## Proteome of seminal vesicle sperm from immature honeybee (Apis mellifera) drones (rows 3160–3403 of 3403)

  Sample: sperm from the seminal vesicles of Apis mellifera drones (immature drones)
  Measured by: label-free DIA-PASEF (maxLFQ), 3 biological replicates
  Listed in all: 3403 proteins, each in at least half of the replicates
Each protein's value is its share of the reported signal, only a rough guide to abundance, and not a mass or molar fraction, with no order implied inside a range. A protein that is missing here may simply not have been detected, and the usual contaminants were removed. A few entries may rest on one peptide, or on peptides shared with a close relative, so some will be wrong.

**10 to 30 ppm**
100578731 (Uncharacterized protein LOC100578731) [A0A7M7GAS3]; 102656190 (Uncharacterized protein LOC102656190) [A0A7M7IER6]; 408578 (Armadillo repeat-containing protein 6 homolog) [A0A7M7R6A8]; 409348 (Lethal(2) giant larvae protein homolog 1 isoform X5) [A0A7M7GP37]; 409370 (Brefeldin A-inhibited guanine nucleotide-exchange protein 1) [A0A7M7GA00]; 409467 (Sodium-coupled monocarboxylate transporter 2 isoform X2) [A0A7M7R642]; 410207 (Dihydropyrimidine dehydrogenase) [A0A7M7ISV8]; 410429 (Mannose-P-dolichol utilization defect 1 protein homolog) [A0A7M7TF30]; 410510 (Hepatocyte growth factor-regulated tyrosine kinase substrate) [A0A7M7TF70]; 410530 (Alkaline phosphatase) [A0A7M7GX77]; 410867 (Uncharacterized protein LOC410867) [A0A7M7GEV3]; 411654 (N(6)-L-threonylcarbamoyladenine synthase) [A0A7M7R790]; 411970 (G kinase-anchoring protein 1) [A0A7M7R7C1]; 412209 (Probable cytochrome P450 6a17) [A0A7M7R9P2]; 412286 (Probable malonyl-CoA-acyl carrier protein transacylase, mitochondrial) [A0A7M7LP62]; 412291 (Uncharacterized protein KIAA2013 homolog) [A0A7M7R7Z3]; 412523 (Out at first protein) [A0A7M7INZ2]; 412750 (DNA topoisomerase I) [A0A7M7R949]; 413963 (Splicing factor 3A subunit 3 isoform X1) [A0A7M7R6U4]; 551034 (ADP-ribosylation factor-like protein 5B) [A0A7M7R8Z2]; 551235 (ATP-binding cassette sub-family E member 1) [A0A7M7GYE0]; 551493 (Pre-mRNA-processing factor 6) [A0A7M7R9Y4]; 552499 (Ubiquitin domain-containing protein UBFD1) [A0A7M7TG25]; 552574 (Exocyst complex component 5) [A0A7M7RBX5]; 724118 (Mitochondrial fission regulator 2) [A0A7M7H0W4]; 724280 (Synaptic plasticity regulator PANTS) [A0A7M7G726]; 724449 (Protein lethal(2)essential for life) [A0A7M7G737].
724585 (Uncharacterized protein LOC724585) [A0A7M7G7E0]; 727293 (Guanine deaminase) [A0A7M7GRS5]; A0A7M7FZI3 (Transmembrane protein 192); A0A7M7GA03 (Autophagy-related protein 27); A0A7M7GR45 (E3 ubiquitin-protein ligase); A0A7M7GSS8 (receptor protein-tyrosine kinase); A0A7M7GT25 (ATP-binding cassette sub-family F member 3 isoform X2); A0A7M7GTF6 (NTR domain-containing protein); A0A7M7GUC7 (Major facilitator superfamily domain-containing protein 8 isoform X2); A0A7M7GUV2 (5'-deoxynucleotidase HDDC2); A0A7M7GWM2 (Ubiquitin conjugation factor E4 B isoform X2); A0A7M7GWT1 (Phospholipase ABHD3 isoform X2); A0A7M7GXS5 (REST corepressor 3 isoform X2); A0A7M7GXY7 (Farnesylated proteins-converting enzyme 2); A0A7M7H1C7 (Uncharacterized protein LOC551240 isoform X2); A0A7M7H3A6 (Vacuolar-sorting protein SNF8); A0A7M7H6E7 (CCR4-NOT transcription complex subunit 9); A0A7M7IEL2 (E2 ubiquitin-conjugating enzyme); A0A7M7IF77 (Protein-tyrosine sulfotransferase); A0A7M7IFB7 (Major facilitator superfamily (MFS) profile domain-containing protein); A0A7M7IGU8 (BTB domain-containing protein); A0A7M7IJQ4 (Solute carrier family 12 member 9); A0A7M7IJV8 (phospholipase A2); A0A7M7ILM5 (Hyperpolarization-activated ion channel isoform X1); A0A7M7IP86 (Phenylalanine--tRNA ligase beta subunit); A0A7M7IS76 (ubiquitinyl hydrolase 1); A0A7M7L4W7 (AP-3 complex subunit mu).
A0A7M7M5A8 (Sepiapterin reductase); A0A7M7MQF2 (Malonyl-CoA decarboxylase, mitochondrial isoform X2); A0A7M7R8S5 (Large ribosomal subunit protein bL32m); LOC100576934 (Uncharacterized protein LOC100576934) [A0A7M7MTV3]; LOC100577198 (Uncharacterized protein LOC100577198 isoform X2) [A0A7M7GFL9]; LOC100577283 (Uncharacterized protein LOC100577283 isoform X2) [A0A7M7GCC9]; LOC100578445 (Uncharacterized protein LOC100578445 isoform X1) [A0A7M7MNN5]; LOC100578888 (Zinc finger protein 808) [A0A7M7GAK3]; LOC107965219 (Feline leukemia virus subgroup C receptor-related protein 2) [A0A7M7IJ34]; LOC113219078 (Interaptin-like) [A0A7M7MQF6]; LOC408714 (Uncharacterized protein DDB_G0286591) [A0A7M7MX23]; LOC409242 (Protein PRRC2C isoform X1) [A0A7M7GBQ7]; LOC409460 (Bifunctional 3'-phosphoadenosine 5'-phosphosulfate synthase) [A0A7M7MPP1]; LOC409468 (A disintegrin and metalloproteinase with thrombospondin motifs 8 isoform X2) [A0A7M7GUN5]; LOC409560 (Eukaryotic translation initiation factor 4B) [A0A7M7MKE6]; LOC409578 (Adapter molecule Crk) [A0A7M7GNB9]; LOC409925 (mitogen-activated protein kinase kinase) [A0A7M7R7L6]; LOC410055 (Probable tRNA(His) guanylyltransferase) [A0A7M7H4R0]; LOC410132 (GPI transamidase component PIG-T) [A0A7M7R6V0]; LOC410517 (Extracellular serine/threonine protein CG31145) [A0A7M7R6A5]; LOC410857 (Protein lethal(2)essential for life) [A0A7M7LSK0]; LOC411100 (FGGY carbohydrate kinase domain-containing protein) [A0A7M7R8J9]; LOC411326 (Transforming acidic coiled-coil-containing protein C-terminal domain-containing protein) [A0A7M7GNI2]; LOC411457 (Galactosylgalactosylxylosylprotein 3-beta-glucuronosyltransferase) [A0A7M7H1E7]; LOC411535 (Rho GTPase-activating protein 44 isoform X3) [A0A7M7H6K2]; LOC411673 (Dystrobrevin beta isoform X6) [A0A7M7GVV3]; LOC411845 (P21-activated protein kinase-interacting protein 1-like) [A0A7M7MP86].
LOC412801 (Mediator of RNA polymerase II transcription subunit 12) [A0A7M7TFE1]; LOC412975 (E3 ubiquitin-protein ligase parkin) [A0A7M7R647]; LOC412993 (Glutamate receptor ionotropic, kainate 2 isoform X4) [A0A7M7GT90]; LOC413170 (Kinesin-like protein Klp98A isoform X1) [A0A7M7GTJ1]; LOC413574 (26S proteasome non-ATPase regulatory subunit 2) [A0A7M7SRU0]; LOC413591 (Nucleolar complex protein 2 homolog) [A0A7M7L2G9]; LOC413713 (Glycosyltransferase 25 family member) [A0A7M7LSN3]; LOC550901 (Protein phosphatase methylesterase 1) [A0A7M7R935]; LOC551222 (Syntaxin-12 isoform X1) [A0A7M7L535]; LOC551409 (Uncharacterized protein LOC551409 isoform X2) [A0A7M7MM56]; LOC551566 (Uncharacterized protein LOC551566) [A0A7M7L9E6]; LOC551589 (Hexosyltransferase) [A0A7M7MP24]; LOC551803 (Homeotic protein spalt-major isoform X1) [A0A7M7L3B5]; LOC551987 (RNA-binding protein Luc7-like 2 isoform X2) [A0A7M7GU54]; LOC552485 (Glycylpeptide N-tetradecanoyltransferase) [A0A7M7RB09]; LOC552561 (Ubiquitin carboxyl-terminal hydrolase MINDY) [A0A7M7LSC6]; LOC724115 (Phospholipase DDHD1 isoform X2) [A0A7M7GUU4]; LOC724361 (GPI inositol-deacylase) [A0A7M7GIN8]; LOC724925 (Delta(14)-sterol reductase isoform X4) [A0A7M7GNV2]; LOC725467 (Cullin-2 isoform X1) [A0A7M7MUR4]; LOC725736 (Probable oligoribonuclease) [A0A7M7IMJ3]; LOC725755 (Nucleolar complex protein 3 homolog) [A0A7M7GQI0]; LOC725807 (AP complex subunit sigma) [A0A7M7MN40]; LOC726405 (non-specific serine/threonine protein kinase) [A0A7M7MT68]; LOC726633 (Trafficking protein particle complex subunit 11 isoform X1) [A0A7M7L062]; LOC727050 (phosphatidylserine decarboxylase) [A0A7M7G0B9]; LOC727159 (Restin homolog isoform X7) [A0A7M7GNQ7].
Q6S975 (superoxide dismutase).

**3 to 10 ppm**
100576951 (Uncharacterized protein LOC100576951) [A0A7M7LKB4]; 100577127 (Proline-, glutamic acid- and leucine-rich protein 1) [A0A7M7H2J2]; 100577418 (Adipose-secreted signaling protein) [A0A7M7GAW8]; 100577672 (Probable serine/threonine-protein kinase DDB_G0283337 isoform X1) [A0A7M7IP62]; 102655141 (Mitochondrial GTPase 1) [A0A7M7IT80]; 408431 (LIM domain-containing protein jub) [A0A7M7TEU6]; 408534 (trypsin) [A0A7M7M1A4]; 408701 (Protein phosphatase 1H) [A0A7M7TET3]; 409005 (Protein FAM8A1) [A0A7M7TEU9]; 409141 (Sugar transporter SWEET) [A0A7M7R553]; 409320 (Leucine carboxyl methyltransferase 1) [A0A7M7R3J8]; 409566 (SWI/SNF-related matrix-associated actin-dependent regulator of chromatin subfamily B member 1) [A0A7M7R703]; 409689 (U4/U6 small nuclear ribonucleoprotein Prp4) [A0A7M7R623]; 409856 (Guanine nucleotide-releasing factor 2 isoform X8) [A0A7M7M0F9]; 409884 (Xylulose kinase) [A0A7M7R3S6]; 410098 (WD repeat and FYVE domain-containing protein 2) [A0A7M7R3Z1]; 410105 (Alpha-1,3-mannosyl-glycoprotein 2-beta-N-acetylglucosaminyltransferase) [A0A7M7GL65]; 410485 (dolichyl-phosphate-mannose--protein mannosyltransferase) [A0A7M7R6R1]; 410518 (BLOC-1-related complex subunit 5) [A0A7M7R4J7].
410763 (Deoxyhypusine hydroxylase) [A0A7M7LQ58]; 410799 (Nucleolar GTP-binding protein 1) [A0A7M7R702]; 411085 (ADP-ribosylation factor-like protein 2) [A0A7M7R592]; 411677 (Mitochondrial pyruvate carrier) [A0A7M7R5P0]; 411856 (U3 small nucleolar ribonucleoprotein protein IMP4) [A0A7M7R9F0]; 411875 (Transmembrane protein 62 isoform X1) [A0A7M7R5D6]; 412245 (Acidic mammalian chitinase) [A0A7M7H7H8]; 552170 (Ubiquitin-like protein 7) [A0A7M7RBA8]; 552605 (LisH domain and HEAT repeat-containing protein KIAA1468 homolog isoform X1) [A0A7M7H1G0]; 724212 (60 kDa SS-A/Ro ribonucleoprotein) [A0A7M7G6Z8]; 724262 (RING-type E3 ubiquitin transferase) [A0A7M7LKD4]; 725216 (DNA-directed RNA polymerase subunit) [A0A7M7G285]; 725742 (Vacuolar ATPase assembly integral membrane protein VMA21 homolog) [A0A7M7FXT6]; 726073 (Gamma-tubulin complex component 3) [A0A7M7FZ09]; 726445 (Glycerol-3-phosphate dehydrogenase) [A0A7M7MN83]; 726784 (Sphingosine-1-phosphate phosphatase 1) [A0A7M7FZC1]; 727004 (Gamma-glutamylcyclotransferase) [A0A7M7GNY6]; 727274 (PHD and ring finger domains 1) [A0A7M6UEG6]; A0A068J813 (Cytochrome P450 15A1).
A0A7M6UQ76 (Regulator of gene activity protein); A0A7M7FZV4 (Multiple inositol polyphosphate phosphatase 1); A0A7M7G9Q8 (Dolichyl-diphosphooligosaccharide--protein glycosyltransferase subunit KCP2); A0A7M7GAH3 (PRADC1-like protein isoform X2); A0A7M7GID4 (Beta-1,4-N-acetylgalactosaminyltransferase); A0A7M7GIE7 (Protein O-GlcNAcase isoform X2); A0A7M7GIR7 (HECT-type E3 ubiquitin transferase); A0A7M7GJB6 (Cytochrome P450 306a1 isoform X3); A0A7M7GMW2 (Alpha-N-acetylglucosaminidase isoform X2); A0A7M7GQ76 (Glutamate-gated chloride channel); A0A7M7GTD7 (Multidrug resistance-associated protein lethal(2)03659); A0A7M7GTV0 (beta-N-acetylhexosaminidase); A0A7M7H0B3 (Iron-sulfur cluster co-chaperone protein HscB, mitochondrial); A0A7M7H4U5 (Trafficking protein particle complex subunit 10 isoform X2); A0A7M7H6G3 (Tuberin isoform X1); A0A7M7II63 (Mitochondrial uncoupling protein 2 isoform X2); A0A7M7IMB4 (Rab-GAP TBC domain-containing protein); A0A7M7IMY4 (Enhancer of mRNA-decapping protein 3); A0A7M7IR48 (Arginine-glutamic acid dipeptide repeats protein isoform X4).
A0A7M7IRM4 (Shootin-1); A0A7M7MW60 (Ubiquinone biosynthesis protein COQ4 homolog, mitochondrial); A0A7M7R7R4 (1,5-anhydro-D-fructose reductase); A0A7M7TET5 (Mediator of RNA polymerase II transcription subunit 18); LOC100576251 (Uncharacterized protein LOC100576251 isoform X3) [A0A7M7GT01]; LOC100576472 (HECT-type E3 ubiquitin transferase) [A0A7M7MPC9]; LOC100577138 (Phosphodiesterase) [A0A7M7GTJ2]; LOC100577949 (Potassium/sodium hyperpolarization-activated cyclic nucleotide-gated channel 2 isoform X1) [A0A7M7INZ4]; LOC100578067 (Enhancer of split mgamma protein) [A0A7M7GB43]; LOC100578201 (tRNA (uracil(54)-C(5))-methyltransferase) [A0A7M7LN43]; LOC100578266 (Probable deoxyhypusine synthase isoform X2) [A0A7M7LN46]; LOC100578323 (Phospholipid-transporting ATPase) [A0A7M7MN52]; LOC100578729 (Uncharacterized protein LOC100578729) [A0A7M7MTZ1]; LOC113218594 (Uncharacterized protein LOC113218594) [A0A7M7L1B4]; LOC113219265 (Trypsin-1-like) [A0A7M7MUN3]; LOC113219301 (Uncharacterized protein LOC113219301 isoform X2) [A0A7M7MVD3]; LOC408333 (Uncharacterized protein LOC408333 isoform X5) [A0A7M7GZ56]; LOC408942 (Uncharacterized protein LOC408942 isoform X3) [A0A7M7L403]; LOC409282 (Bromodomain-containing protein DDB_G0280777 isoform X1) [A0A7M7L1M6].
LOC409598 (Uncharacterized protein LOC409598) [A0A7M7IFR7]; LOC410096 (Glutathione hydrolase 1 proenzyme isoform X4) [A0A7M7GY03]; LOC410101 (Trafficking kinesin-binding protein milt isoform X5) [A0A7M7GY98]; LOC410408 (CAD protein isoform X1) [A0A7M7MSS9]; LOC410493 (Vacuolar protein sorting-associated protein 11 homolog) [A0A7M7MTD8]; LOC411113 (Solute carrier family 12 member 4 isoform X3) [A0A7M7GVA5]; LOC411229 (Venom dipeptidyl peptidase 4-like isoform X1) [A0A7M7GLK1]; LOC411248 (Uncharacterized protein LOC411248 isoform X1) [A0A7M7LMN6]; LOC411307 (L-fuconate dehydratase) [A0A7M7R5F3]; LOC411364 (Protein UBASH3A homolog) [A0A7M7R8A4]; LOC411492 (RNA helicase) [A0A7M7GMU3]; LOC411809 (Enolase-phosphatase E1) [A0A7M7L4F2]; LOC411996 (Uncharacterized protein LOC411996) [A0A7M7MLK0]; LOC412164 (Protein halfway isoform X2) [A0A7M7H150]; LOC412273 (Probable chitinase 10 isoform X2) [A0A7M7GYE7]; LOC412274 (Plexin-B) [A0A7M7GLH6]; LOC412489 (Protein RFT1 homolog) [A0A7M7R629]; LOC412601 (Mothers against decapentaplegic homolog) [A0A7M7R7W0]; LOC412865 (Collagen alpha-1(IX) chain isoform X6) [A0A7M7GW45].
LOC413036 (Vacuolar protein sorting-associated protein 13B isoform X3) [A0A7M7GMK8]; LOC413407 (Transcription elongation factor B polypeptide 3) [A0A7M7IS37]; LOC413650 (Nuclear RNA export factor 1) [A0A7M7R6S9]; LOC413880 (Peroxisomal targeting signal 1 receptor) [A0A7M7GPR0]; LOC414015 (Abl interactor 2 isoform X2) [A0A7M7MM19]; LOC551225 (Puff-specific protein Bx42) [A0A7M7TFT1]; LOC551241 (Peroxisomal membrane protein PMP34) [A0A7M7GT31]; LOC551265 (Protein limb expression 1 homolog) [A0A7M7R7N7]; LOC551512 (Uncharacterized protein LOC551512) [A0A7M7GLY7]; LOC551952 (N-acetylglucosamine-6-phosphate deacetylase) [A0A7M7R8D1]; LOC552048 (Flocculation protein FLO11 isoform X2) [A0A7M7H3C9]; LOC552064 (AP-3 complex subunit beta) [A0A7M7GKW5]; LOC552289 (RNA-binding protein 39 isoform X2) [A0A7M7GNM4]; LOC552433 (ATP-binding cassette sub-family B member 8, mitochondrial) [A0A7M7LQV7]; LOC552664 (ATP-dependent RNA helicase) [A0A7M7IK32]; LOC552709 (Polypyrimidine tract-binding protein 2 isoform X4) [A0A7M7MLX8]; LOC552752 (Symplekin isoform X1) [A0A7M7MQD3]; LOC724431 (Mannosyltransferase) [A0A7M7L4T4]; LOC724704 (Cytoplasmic polyadenylation element-binding protein 2) [A0A7M7GMH5].
LOC725065 (LisH domain-containing protein ARMC9 isoform X4) [A0A7M7MLM0]; LOC725115 (Poly(U)-binding-splicing factor half pint isoform X7) [A0A7M7GQE7]; LOC725201 (Large ribosomal subunit protein bL21m) [A0A7M7FZ82]; LOC725341 (Hexosyltransferase) [A0A7M7IEV0]; LOC725422 (Neurogenic protein mastermind isoform X2) [A0A7M7GTI4]; LOC725436 (DmX-like protein 2 isoform X1) [A0A7M7L5G1]; LOC725439 (Uncharacterized protein LOC725439) [A0A7M7IGK5]; LOC725878 (Protein held out wings isoform X4) [A0A7M7L1S6]; LOC726318 (UPF0676 protein C1494.01) [A0A7M7IFH3]; LOC726321 (Uncharacterized protein LOC726321) [A0A7M7LNV0]; LOC726508 (Protein white) [A0A7M7MQJ8]; LOC726656 (Calcium-independent phospholipase A2-gamma isoform X3) [A0A7M7LPY5]; LOC726658 (Uncharacterized protein LOC726658) [A0A7M7LIH6]; LOC727189 (Geranylgeranyl pyrophosphate synthase isoform X2) [A0A7M7G0E4]; LOC727235 (Protein enabled isoform X1) [A0A7M7ILV8]; LOC727396 (PRKR-like endoplasmic reticulum kinase) [A0A7M7GXJ0]; LOC727591 (RRP12-like protein) [A0A7M7LMI1]; Pkc (Protein kinase C) [A0A7M6UV25].

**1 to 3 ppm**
LOC410352 (Chromatin-remodeling ATPase INO80) [A0A7M7GUE6]; LOC413159 (Potassium channel subfamily T member 2 isoform X2) [A0A7M7IGI1]; LOC726766 (Endoribonuclease Dicer) [A0A7M7INT7].